CD164, Sialomucin core protein 24 in Homo sapiens [Q04900]

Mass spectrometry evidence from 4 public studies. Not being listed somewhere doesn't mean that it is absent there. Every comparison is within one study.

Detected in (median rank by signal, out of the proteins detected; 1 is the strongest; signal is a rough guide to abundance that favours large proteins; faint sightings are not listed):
- blastocyst: #4000 of 5800 (1 study)

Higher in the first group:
- long-term estrogen-deprived (LTED) vs parental, both serum-starved and unstimulated [human MCF7 breast cancer cells]: 5× (n=3)
- differentiated vs undifferentiated, wild type [human SH-SY5Y neuroblastoma cells]: 2.1× (n=3)

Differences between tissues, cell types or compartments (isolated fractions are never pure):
- ductal organoids vs exocrine tissue [Homo sapiens]: quantified only in Ductal organoids (n=2)